## Pseudomonas aeruginosa PA14_48660, Putative membrane protein

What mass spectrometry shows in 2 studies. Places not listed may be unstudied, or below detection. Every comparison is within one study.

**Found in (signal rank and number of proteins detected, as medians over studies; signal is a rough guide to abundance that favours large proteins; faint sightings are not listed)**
- cultured cells; no. 3000 of 4400 (1 study)

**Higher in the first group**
- 6 h vs 1 h of growth — Pseudomonas aeruginosa PA14 liquid cultures — 1.6-fold (n=4)
- 10 h vs 1 h of growth — Pseudomonas aeruginosa PA14 liquid cultures — 2-fold (n=4)